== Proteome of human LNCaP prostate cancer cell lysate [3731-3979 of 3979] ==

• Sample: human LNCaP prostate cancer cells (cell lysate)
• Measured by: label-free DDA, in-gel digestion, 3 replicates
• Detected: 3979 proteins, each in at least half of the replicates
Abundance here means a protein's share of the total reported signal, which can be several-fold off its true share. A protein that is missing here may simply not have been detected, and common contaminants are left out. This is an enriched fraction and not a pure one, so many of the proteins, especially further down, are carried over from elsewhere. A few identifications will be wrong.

rank,gene,protein,share (ppm)
3731,PAM,Peptidyl-glycine alpha-amidating monooxygenase,2.4
3732,SMC6,Structural maintenance of chromosomes protein 6,2.3
3733,ABHD3,Phospholipase ABHD3,2.3
3734,GATD1,Glutamine amidotransferase-like class 1 domain-containing protein 1,2.3
3735,TPM4,Tropomyosin alpha-4 chain,2.3
3736,NDUFAF5,"Arginine-hydroxylase NDUFAF5, mitochondrial",2.3
3737,TTC17,Tetratricopeptide repeat protein 17,2.3
3738,GRAMD1B,Protein Aster-B,2.3
3739,MSTO1,Protein misato homolog 1,2.3
3740,USP25,Ubiquitin carboxyl-terminal hydrolase 25,2.3
3741,STRN4,Striatin-4,2.3
3742,PGGT1B,Geranylgeranyl transferase type-1 subunit beta,2.3
3743,MALSU1,Mitochondrial assembly of ribosomal large subunit protein 1,2.3
3744,PFKFB3,"6-phosphofructo-2-kinase/fructose-2,6-bisphosphatase 3",2.3
3745,LCMT2,tRNA wybutosine-synthesizing protein 4,2.2
3746,STX16,Syntaxin-16,2.2
3747,PGM5,Phosphoglucomutase-like protein 5,2.2
3748,SNX9,Sorting nexin-9,2.2
3749,WDR89,WD repeat-containing protein 89,2.2
3750,RRP1B,Ribosomal RNA processing protein 1 homolog B,2.2
3751,TBCEL,Tubulin-specific chaperone cofactor E-like protein,2.2
3752,NID1,Nidogen-1,2.2
3753,UBE2E2,Ubiquitin-conjugating enzyme E2 E2,2.2
3754,BCAP29,B-cell receptor-associated protein 29,2.2
3755,CHMP4B,Charged multivesicular body protein 4b,2.2
3756,CORO1A,Coronin-1A,2.1
3757,CCDC43,Coiled-coil domain-containing protein 43,2.1
3758,MTFR1L,Mitochondrial fission regulator 1-like,2.1
3759,SF3B6,Splicing factor 3B subunit 6,2.1
3760,EPB41L3,Band 4.1-like protein 3,2.1
3761,GDPGP1,GDP-D-glucose phosphorylase 1,2.1
3762,VASN,Vasorin,2.1
3763,USP22,Ubiquitin carboxyl-terminal hydrolase 22,2.1
3764,ADAM17,Disintegrin and metalloproteinase domain-containing protein 17,2.1
3765,ALKBH5,RNA demethylase ALKBH5,2.1
3766,DDR1,Epithelial discoidin domain-containing receptor 1,2.1
3767,PRKCA,Protein kinase C alpha type,2.1
3768,EPHB4,Ephrin type-B receptor 4,2
3769,CD59,CD59 glycoprotein,2
3770,DICER1,Endoribonuclease Dicer,2
3771,TERF2IP,Telomeric repeat-binding factor 2-interacting protein 1,2
3772,KCT2,Keratinocyte-associated transmembrane protein 2,2
3773,WDR7,WD repeat-containing protein 7,2
3774,SEPTIN6,Septin-6,2
3775,GDPD1,Lysophospholipase D GDPD1,2
3776,ELAVL4,ELAV-like protein 4,2
3777,BCAR1,Breast cancer anti-estrogen resistance protein 1,2
3778,RAB2B,Ras-related protein Rab-2B,2
3779,TMEM106B,Transmembrane protein 106B,2
3780,EED,Polycomb protein EED,2
3781,PLEK,Pleckstrin,2
3782,POMK,Protein O-mannose kinase,2
3783,RTN4IP1,"NAD(P)H oxidoreductase RTN4IP1, mitochondrial",2
3784,IFRD2,Interferon-related developmental regulator 2,2
3785,YTHDF3,YTH domain-containing family protein 3,2
3786,GHDC,GH3 domain-containing protein,2
3787,RANBP10,Ran-binding protein 10,2
3788,MBTPS1,Membrane-bound transcription factor site-1 protease,1.9
3789,TRIM4,E3 ubiquitin-protein ligase TRIM4,1.9
3790,PLAU,Urokinase-type plasminogen activator,1.9
3791,LRRC41,Leucine-rich repeat-containing protein 41,1.9
3792,UTP4,U3 small nucleolar RNA-associated protein 4 homolog,1.9
3793,ISG20,Interferon-stimulated gene 20 kDa protein,1.9
3794,ARFGAP2,ADP-ribosylation factor GTPase-activating protein 2,1.9
3795,HPN,Serine protease hepsin,1.9
3796,PRSS23,Serine protease 23,1.9
3797,CST3,Cystatin-C,1.9
3798,TRMT2A,tRNA (uracil-5-)-methyltransferase homolog A,1.9
3799,NOTCH3,Neurogenic locus notch homolog protein 3,1.9
3800,ACSS1,"Acetyl-coenzyme A synthetase 2-like, mitochondrial",1.9
3801,RABGAP1L,Rab GTPase-activating protein 1-like,1.9
3802,NIBAN1,Protein Niban 1,1.9
3803,RAC2,Ras-related C3 botulinum toxin substrate 2,1.9
3804,MRPS18A,Large ribosomal subunit protein mL66,1.8
3805,PNKP,Bifunctional polynucleotide phosphatase/kinase,1.8
3806,HLCS,Biotin--protein ligase,1.8
3807,PXN,Paxillin,1.8
3808,APOE,Apolipoprotein E,1.8
3809,MTA3,Metastasis-associated protein MTA3,1.8
3810,KRT20,"Keratin, type I cytoskeletal 20",1.8
3811,BMP1,Bone morphogenetic protein 1,1.8
3812,PCDHB5,Protocadherin beta-5,1.8
3813,RBFOX2,RNA binding protein fox-1 homolog 2,1.8
3814,KLHDC4,Kelch domain-containing protein 4,1.8
3815,TSPAN1,Tetraspanin-1,1.8
3816,PPP2R1B,Serine/threonine-protein phosphatase 2A 65 kDa regulatory subunit A beta isoform,1.7
3817,PSMB10,Proteasome subunit beta type-10,1.7
3818,C1RL,Complement C1r subcomponent-like protein,1.7
3819,ATL2,Atlastin-2,1.7
3820,HEMK2,Methyltransferase HEMK2,1.7
3821,CAMSAP2,Calmodulin-regulated spectrin-associated protein 2,1.7
3822,COL4A5,Collagen alpha-5(IV) chain,1.7
3823,DTNB,Dystrobrevin beta,1.7
3824,CYB5R2,NADH-cytochrome b5 reductase 2,1.7
3825,TRMT61B,"tRNA (adenine(58)-N(1))-methyltransferase, mitochondrial",1.7
3826,TAPBP,Tapasin,1.7
3827,ME3,"NADP-dependent malic enzyme, mitochondrial",1.7
3828,ALDH3A1,"Aldehyde dehydrogenase, dimeric NADP-preferring",1.7
3829,MAN1A1,"Mannosyl-oligosaccharide 1,2-alpha-mannosidase IA",1.7
3830,PTBP3,Polypyrimidine tract-binding protein 3,1.7
3831,DIPK2A,Divergent protein kinase domain 2A,1.7
3832,YIPF3,Protein YIPF3,1.7
3833,TRIM21,E3 ubiquitin-protein ligase TRIM21,1.7
3834,CFAP298,Cilia- and flagella-associated protein 298,1.7
3835,PLPP3,Phospholipid phosphatase 3,1.6
3836,MTERF4,"Transcription termination factor 4, mitochondrial",1.6
3837,DLG5,Disks large homolog 5,1.6
3838,ECD,Protein ecdysoneless homolog,1.6
3839,ZER1,Protein zer-1 homolog,1.6
3840,SLC7A5,Large neutral amino acids transporter small subunit 1,1.6
3841,CD151,CD151 antigen,1.6
3842,MICAL2,[F-actin]-monooxygenase MICAL2,1.6
3843,PDCL,Phosducin-like protein,1.6
3844,EFR3A,Protein EFR3 homolog A,1.6
3845,TMEM201,Transmembrane protein 201,1.6
3846,ITGB5,Integrin beta-5,1.6
3847,SELENOP,Selenoprotein P,1.6
3848,MOB4,MOB-like protein phocein,1.5
3849,TNRC6B,Trinucleotide repeat-containing gene 6B protein,1.5
3850,VMA12,Vacuolar ATPase assembly protein VMA12,1.5
3851,LPCAT4,Lysophospholipid acyltransferase LPCAT4,1.5
3852,PBXIP1,Pre-B-cell leukemia transcription factor-interacting protein 1,1.5
3853,TSC2,Tuberin,1.5
3854,FBXO2,F-box only protein 2,1.5
3855,SNTB1,Beta-1-syntrophin,1.5
3856,UBE2A,Ubiquitin-conjugating enzyme E2 A,1.5
3857,SEPTIN10,Septin-10,1.5
3858,ZMYM2,Zinc finger MYM-type protein 2,1.4
3859,TPBG,Trophoblast glycoprotein,1.4
3860,NAA16,"N-alpha-acetyltransferase 16, NatA auxiliary subunit",1.4
3861,KIF2C,Kinesin-like protein KIF2C,1.4
3862,CXorf38,Uncharacterized protein CXorf38,1.4
3863,SREBF1,Sterol regulatory element-binding protein 1,1.4
3864,TXNDC16,Thioredoxin domain-containing protein 16,1.4
3865,FSTL1,Follistatin-related protein 1,1.4
3866,MRM1,"rRNA methyltransferase 1, mitochondrial",1.4
3867,PIGR,Polymeric immunoglobulin receptor,1.4
3868,DECR2,"Peroxisomal 2,4-dienoyl-CoA reductase [(3E)-enoyl-CoA-producing]",1.4
3869,ABCB8,Mitochondrial potassium channel ATP-binding subunit,1.3
3870,STAT5B,Signal transducer and activator of transcription 5B,1.3
3871,NECAP2,Adaptin ear-binding coat-associated protein 2,1.3
3872,METTL1,tRNA (guanine-N(7)-)-methyltransferase,1.3
3873,PGPEP1,Pyroglutamyl-peptidase 1,1.3
3874,VANGL1,Vang-like protein 1,1.3
3875,PLSCR1,Phospholipid scramblase 1,1.3
3876,ABRAXAS2,BRISC complex subunit Abraxas 2,1.3
3877,UBE2D1,Ubiquitin-conjugating enzyme E2 D1,1.3
3878,TACC1,Transforming acidic coiled-coil-containing protein 1,1.3
3879,PCDHB13,Protocadherin beta-13,1.3
3880,CLPTM1,Putative lipid scramblase CLPTM1,1.3
3881,CALM3,Calmodulin-3,1.3
3882,FUT11,GDP-fucose protein O-fucosyltransferase 4,1.3
3883,DNM1,Dynamin-1,1.3
3884,GATB,"Glutamyl-tRNA(Gln) amidotransferase subunit B, mitochondrial",1.3
3885,SGPP1,Sphingosine-1-phosphate phosphatase 1,1.3
3886,EPHA6,Ephrin type-A receptor 6,1.3
3887,RIPK1,Receptor-interacting serine/threonine-protein kinase 1,1.3
3888,MSMP,Prostate-associated microseminoprotein,1.3
3889,BCAR3,Breast cancer anti-estrogen resistance protein 3,1.2
3890,EPB41L5,Band 4.1-like protein 5,1.2
3891,PCDHGB1,Protocadherin gamma-B1,1.2
3892,FBLN2,Fibulin-2,1.2
3893,RIDA,2-iminobutanoate/2-iminopropanoate deaminase,1.2
3894,ADSS1,Adenylosuccinate synthetase isozyme 1,1.2
3895,CD109,CD109 antigen,1.2
3896,ADAM9,Disintegrin and metalloproteinase domain-containing protein 9,1.2
3897,MMP15,Matrix metalloproteinase-15,1.2
3898,DGCR8,Microprocessor complex subunit DGCR8,1.2
3899,HAUS6,HAUS augmin-like complex subunit 6,1.2
3900,MTMR1,Phosphatidylinositol-3-phosphate phosphatase MTMR1,1.2
3901,SORT1,Sortilin,1.2
3902,PRC1,Protein regulator of cytokinesis 1,1.2
3903,MGLL,Monoglyceride lipase,1.1
3904,QKI,KH domain-containing RNA-binding protein QKI,1.1
3905,NDOR1,NADPH-dependent diflavin oxidoreductase 1,1.1
3906,MORF4L1,Mortality factor 4-like protein 1,1.1
3907,VWA2,von Willebrand factor A domain-containing protein 2,1.1
3908,CCDC25,Coiled-coil domain-containing protein 25,1.1
3909,ADGRV1,Adhesion G-protein coupled receptor V1,1.1
3910,EIF1,Eukaryotic translation initiation factor 1,1.1
3911,CEP170,Centrosomal protein of 170 kDa,1.1
3912,SHBG,Sex hormone-binding globulin,1.1
3913,UPP1,Uridine phosphorylase 1,1.1
3914,SLC25A20,Mitochondrial carnitine/acylcarnitine carrier protein,1.1
3915,PSEN1,Presenilin-1,1.1
3916,LGALSL,Galectin-related protein,1.1
3917,STX17,Syntaxin-17,1
3918,THBS4,Thrombospondin-4,1
3919,IL1B,Interleukin-1 beta,1
3920,CARD19,Caspase recruitment domain-containing protein 19,0.99
3921,ZFYVE27,Protrudin,0.93
3922,GLUL,Glutamine synthetase,0.92
3923,GCFC2,Intron Large complex component GCFC2,0.92
3924,BDH2,Dehydrogenase/reductase SDR family member 6,0.9
3925,FBXO21,F-box only protein 21,0.88
3926,SCRN1,Secernin-1,0.87
3927,METRN,Meteorin,0.85
3928,ENPP2,Autotaxin,0.84
3929,MICAL3,[F-actin]-monooxygenase MICAL3,0.84
3930,DOCK6,Dedicator of cytokinesis protein 6,0.84
3931,L3HYPDH,Trans-3-hydroxy-L-proline dehydratase,0.83
3932,PIP4P1,"Type 1 phosphatidylinositol 4,5-bisphosphate 4-phosphatase",0.82
3933,PQBP1,Polyglutamine-binding protein 1,0.82
3934,ZNHIT2,Zinc finger HIT domain-containing protein 2,0.81
3935,KATNB1,Katanin p80 WD40 repeat-containing subunit B1,0.79
3936,SULF2,Extracellular sulfatase Sulf-2,0.79
3937,ACP6,Lysophosphatidic acid phosphatase type 6,0.79
3938,P2RX4,P2X purinoceptor 4,0.76
3939,EPN2,Epsin-2,0.75
3940,CTSC,Dipeptidyl peptidase 1,0.74
3941,PARS2,"Probable proline--tRNA ligase, mitochondrial",0.73
3942,NDUFAF6,"NADH dehydrogenase (ubiquinone) complex I, assembly factor 6",0.73
3943,ANKRD52,Serine/threonine-protein phosphatase 6 regulatory ankyrin repeat subunit C,0.72
3944,ERAP2,Endoplasmic reticulum aminopeptidase 2,0.72
3945,STING1,Stimulator of interferon genes protein,0.7
3946,IFT80,Intraflagellar transport protein 80 homolog,0.68
3947,COLEC12,Collectin-12,0.66
3948,ATP5MG,"ATP synthase F(0) complex subunit g, mitochondrial",0.66
3949,MOSPD2,Motile sperm domain-containing protein 2,0.65
3950,SMG9,Nonsense-mediated mRNA decay factor SMG9,0.64
3951,CNTNAP1,Contactin-associated protein 1,0.63
3952,VIPAS39,Spermatogenesis-defective protein 39 homolog,0.61
3953,ZYX,Zyxin,0.61
3954,RAB34,Ras-related protein Rab-34,0.6
3955,GPCPD1,Glycerophosphocholine phosphodiesterase GPCPD1,0.58
3956,THOC7,THO complex subunit 7,0.58
3957,IL18,Interleukin-18,0.56
3958,SMYD2,N-lysine methyltransferase SMYD2,0.56
3959,PM20D2,Xaa-Arg dipeptidase,0.56
3960,MOB2,MOB kinase activator 2,0.55
3961,TLL1,Tolloid-like protein 1,0.55
3962,CDC27,Cell division cycle protein 27 homolog,0.54
3963,ZCCHC8,Zinc finger CCHC domain-containing protein 8,0.54
3964,ACBD5,Acyl-CoA-binding domain-containing protein 5,0.52
3965,HAS3,Hyaluronan synthase 3,0.5
3966,CDC20,Cell division cycle protein 20 homolog,0.49
3967,UBP1,Upstream-binding protein 1,0.47
3968,MCCC2,"Methylcrotonoyl-CoA carboxylase beta chain, mitochondrial",0.47
3969,PPIG,Peptidyl-prolyl cis-trans isomerase G,0.4
3970,LRRC1,Leucine-rich repeat-containing protein 1,0.36
3971,CCNH,Cyclin-H,0.3
3972,PARP16,Protein mono-ADP-ribosyltransferase PARP16,0.29
3973,TP53I3,Quinone oxidoreductase PIG3,0.21
3974,SYNJ1,Synaptojanin-1,0.2
3975,TMSB4X,Thymosin beta-4,0.19
3976,C1QTNF3,Complement C1q tumor necrosis factor-related protein 3,0.19
3977,CLIP2,CAP-Gly domain-containing linker protein 2,0.15
3978,OSBPL3,Oxysterol-binding protein-related protein 3,0.13
3979,GDF11,Growth/differentiation factor 11,0.076